Putative cTAGE family member 3 (CTAGE3P) in Homo sapiens

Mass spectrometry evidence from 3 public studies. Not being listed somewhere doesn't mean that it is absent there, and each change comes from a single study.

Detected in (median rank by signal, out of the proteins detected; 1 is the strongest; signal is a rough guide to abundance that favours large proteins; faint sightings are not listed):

MO3.13 cells | #1200 of 1700 (1 study)
leukemic stem/progenitor cells | #4800 of 7800 (1 study)
mobilized peripheral blood CD34+ cells | #5300 of 8300 (1 study)
Mast97 cells | #5900 of 8700 (1 study)